SLC17A5 Sialin, Homo sapiens (entries 1 to 158 of 317)

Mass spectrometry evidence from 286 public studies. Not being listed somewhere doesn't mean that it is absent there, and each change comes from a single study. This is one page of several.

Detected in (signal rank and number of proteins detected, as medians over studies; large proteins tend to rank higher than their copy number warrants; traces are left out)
hepatocyte-like cells — #440 of 3300 (1 study)
microglia — #1100 of 7200 (1 study)
3D bone model — #810 of 3300 (1 study)
iPSC-derived macrophages — #1300 of 5300 (3 studies, 860 to 1500)
cultured adipocytes — #1400 of 6000 (1 study)
hepatic stellate cells — #1600 of 6400 (1 study)
aortic smooth muscle cells — #1600 of 5300 (1 study)
monocyte-derived macrophages — #1700 of 5800 (4 studies, 780 to 3000)
blood outgrowth endothelial cells — #2200 of 8300 (1 study)
THP-1 cells (Homo sapiens with Mycobacterium marinum) — #1300 of 3100 (1 study)
kidney endothelial cells — #2300 of 8500 (1 study)
KM12SM cells — #2100 of 6700 (1 study)
cardiac endothelial cells — #2400 of 8400 (1 study)
induced hepatocytes — #2000 of 5900 (1 study)
lung endothelial cells — #2500 of 8500 (1 study)
THP-1 cells — #2100 of 6000 (7 studies, 1200 to 4400)
head and neck squamous cell carcinoma tumor — #2600 of 9200 (1 study)
liver endothelial cells — #2500 of 8400 (1 study)
osteoblasts — #2300 of 7100 (1 study)
KM12C cells — #2300 of 6800 (1 study)
neutrophils — #2000 of 5000 (1 study)
liver sinusoidal endothelial cells — #2400 of 6800 (1 study)
iPSC-derived astrocytes — #2400 of 6900 (2 studies, 1100 to 3700)
sputum — #1500 of 2600 (1 study)
THP-1 macrophages — #2100 of 4900 (5 studies, 1000 to 2500)
dermal fibroblasts — #2200 of 5700 (7 studies, 800 to 3000)
intestinal organoid monolayers (Homo sapiens with microbial community) — #2400 of 6300 (1 study)
aortic endothelial cells — #2300 of 6100 (2 studies, 1700 to 3000)
esophagus — #1300 of 1900 (1 study)
bile duct — #2100 of 4600 (1 study)
skin fibroblasts — #2600 of 7300 (2 studies, 1200 to 4000)
coronary artery smooth muscle cells — #1900 of 3700 (2 studies, 1800 to 2000)
blood neutrophils — #2000 of 3900 (8 studies, middle half 1700 to 2200)
sperm — #2200 of 5000 (3 studies, 1900 to 3100)
valve interstitial cells — #2800 of 7600 (1 study)
iPSC-derived microglia — #2300 of 5000 (2 studies, 1500 to 3100)
WI-38 cells — #1700 of 2500 (1 study)
brain endothelial cells — #3100 of 8500 (1 study)
macrophages — #2000 of 3600 (2 studies, 1700 to 2300)
cardiac microtissue — #1900 of 3300 (1 study)
skin mast cells — #1900 of 2900 (1 study)
Tig120 fibroblasts — #2100 of 3500 (1 study)
AGS cells — #2600 of 5300 (3 studies, 2600 to 3000)
iris — #1900 of 2800 (1 study)
Hs 766T cells — #1900 of 2700 (1 study)
foreskin fibroblasts — #2600 of 5100 (2 studies, 1600 to 3600)
temporal artery — #2400 of 4200 (1 study)
adipose tissue mast cells — #2000 of 3000 (1 study)
PANC-1 cells — #3300 of 8400 (1 study)
MRC-5 cells (Homo sapiens with Simian adenovirus Y25 with Severe acute respiratory syndrome coronavirus 2) — #2800 of 5900 (1 study)
choroid plexus organoids — #2900 of 6300 (1 study)
MRC-5 cells — #2900 of 5900 (1 study)
K029A cells — #3000 of 6600 (1 study)
MIA PaCa-2 cells — #3300 of 7700 (2 studies, 2100 to 4400)
jejunal enteroids — #3100 of 6700 (1 study)
endothelial colony forming cells — #3500 of 8300 (1 study)
occipital artery — #2500 of 4200 (1 study)
iPSC-derived cardioids — #2600 of 4600 (1 study)
iPSC-derived cardiomyocytes — #3700 of 8800 (2 studies, 3500 to 3800)
metastatic pancreatic ductal adenocarcinoma tumor — #3300 of 7000 (1 study)
liver metastasis — #3300 of 7000 (1 study)
KM12L4a cells — #3000 of 5600 (1 study)
MDA-MB-231 cells — #3500 of 7700 (5 studies, 2800 to 4400)
prostate cancer organoids — #3400 of 7100 (1 study)
kidney tubular epithelial cells — #3900 of 9200 (1 study)
IMR-90 cells — #3500 of 7500 (1 study)
cardiac fibroblasts — #2600 of 3900 (1 study)
dentate gyrus — #2900 of 4900 (1 study)
umbilical vein endothelial cells — #3200 of 6200 (2 studies, 2700 to 3700)
pancreatic duct-like organoids — #2600 of 3900 (1 study)
BT-549 cells — #3500 of 7000 (1 study)
HFFF2 cells — #3400 of 6700 (1 study)
HUVEC — #3900 of 8500 (3 studies, 2500 to 5200)
synovial fibroblasts — #3300 of 6000 (1 study)
jejunal enterocytes — #3300 of 6200 (1 study)
melanoma cells — #3700 of 7400 (1 study)
Calu-3 cells — #3700 of 7400 (2 studies, 3400 to 4000)
SNU-C5 cells (Homo sapiens with Escherichia coli) — #4100 of 9100 (1 study)
fibroblasts — #3800 of 7600 (1 study)
exocrine pancreas parenchyma — #3300 of 5900 (1 study)
midbrain organoids — #3500 of 6300 (1 study)
PL-21 cells — #3300 of 5700 (1 study)
Huh7 cells — #3900 of 7800 (6 studies, 1600 to 4700)
iPSC-derived retinal pigment epithelium — #3800 of 7600 (1 study)
Mono-Mac-6 cells — #3400 of 6000 (1 study)
SNU-C5 cells — #3900 of 8000 (1 study)
renal proximal tubular epithelial cells — #3800 of 7500 (1 study)
kidney — #3000 of 4500 (1 study)
blastocyst — #3400 of 5800 (1 study)
astrocytes — #3300 of 5600 (1 study)
proximal tubular epithelial cells — #3600 of 6400 (1 study)
Calu-3 cells (Homo sapiens with Severe acute respiratory syndrome coronavirus 2) — #3900 of 7500 (2 studies, 3500 to 4300)
liver spheroids — #3500 of 5900 (1 study)
liver — #3200 of 4900 (5 studies, 1600 to 3700)
lentoid bodies — #4200 of 8700 (1 study)
articular chondrocytes — #3900 of 7200 (1 study)
KM12 cells — #3400 of 5500 (2 studies, 2800 to 4000)
HFFF2 cells (Homo sapiens with Human betaherpesvirus 5) — #3800 of 6800 (1 study)
MM1 cells — #3500 of 5900 (1 study)
brain microvascular endothelial cells — #3800 of 6500 (2 studies, 2700 to 4800)
renal proximal tubular epithelial cells (Homo sapiens with BK polyomavirus) — #4000 of 7500 (1 study)
gastric cancer cell lines — #4100 of 7500 (1 study)
HEK293 cells — #4100 of 7500 (11 studies, middle half 3500 to 5100)
OV231 cells — #4000 of 7200 (1 study)
vertebra — #3600 of 5700 (1 study)
SW480 cells — #4200 of 7700 (4 studies, 3800 to 5500)
colorectal tumor — #4800 of 10000 (1 study)
WM239A cells — #4100 of 7100 (1 study)
Huh7 cells (Homo sapiens with MERS coronavirus) — #4000 of 6900 (1 study)
placenta barrier model — #4100 of 7000 (1 study)
hepatocytes — #3500 of 5200 (1 study)
ARPE-19 cells — #4500 of 8300 (1 study)
Caco-2 cells — #3900 of 6300 (2 studies, 2900 to 4900)
HT-29 cells — #4700 of 9100 (3 studies, 4000 to 6300)
astrocytes (Homo sapiens with Severe acute respiratory syndrome coronavirus 2) — #3700 of 5600 (1 study)
peripheral blood mononuclear cells — #3900 of 6300 (1 study)
dermal microvascular endothelial cells — #4000 of 6500 (1 study)
retinal pigment epithelium — #4200 of 7100 (1 study)
fibroblasts (Homo sapiens with human cytomegalovirus) — #4000 of 6600 (1 study)
pelvis bone marrow — #3700 of 5500 (1 study)
mesenchymal stem cells — #4100 of 6800 (1 study)
jejunal mucosa — #4100 of 6400 (1 study)
astrocytes (Homo sapiens with Human immunodeficiency virus 1 with Severe acute respiratory syndrome coronavirus 2) — #3800 of 5600 (1 study)
HFFF-TERT fibroblasts (Homo sapiens with human cytomegalovirus) — #4300 of 7300 (1 study)
AML cells — #3800 of 5700 (1 study)
MFM223 and MDA-MB-231 cells — #4300 of 6900 (1 study)
HepG2 cells — #4600 of 7900 (8 studies, middle half 4000 to 5400)
pancreatic tumor — #4700 of 8200 (2 studies, 4500 to 4800)
Ewing sarcoma cells — #4400 of 7300 (1 study)
colon organoids — #4500 of 7400 (1 study)
Ishikawa cells — #4300 of 6800 (1 study)
pericytes — #4200 of 6500 (1 study)
MM6 cells — #4000 of 5900 (1 study)
T-REx-293 cells — #5000 of 8900 (1 study)
A549 cells — #4800 of 8100 (5 studies, 3500 to 5900)
iPSC-derived neurons — #4600 of 7600 (2 studies, 3700 to 5600)
SH-SY5Y cells — #4900 of 8400 (1 study)
HEK293T cells — #4600 of 7400 (1 study)
ovarian tumor — #5100 of 8900 (1 study)
bone marrow mesenchymal stem cells — #4600 of 7100 (1 study)
Hep3B2.1-7 cells — #4400 of 6600 (1 study)
NCI-H2030 cells — #4300 of 6200 (1 study)
enteroids — #4300 of 6300 (1 study)
transplanted colon organoids — #4500 of 6700 (1 study)
organotypic epidermis — #4500 of 6700 (1 study)
HCT116 cells — #5100 of 8500 (6 studies, 3200 to 6900)
colon goblet cells — #4600 of 6800 (1 study)
breast tumor — #4600 of 6700 (1 study)
induced pluripotent stem cells — #4900 of 7800 (3 studies, 4600 to 6600)
breast — #4900 of 7300 (1 study)
LM2 cells — #4900 of 7400 (1 study)
CD4+ T cells — #5000 of 7700 (2 studies, 4700 to 5400)
SK-MEL-2 cells — #5200 of 8000 (1 study)
1BR3-hTERT cells — #5000 of 7400 (1 study)
Caco-2 cells (Homo sapiens with Severe acute respiratory syndrome coronavirus 2) — #5000 of 7400 (1 study)
osteosarcoma cells — #4900 of 7100 (1 study)
lung — #5300 of 8300 (2 studies, 4000 to 6600)
MCF7 cells — #5000 of 7200 (2 studies, 4700 to 5300)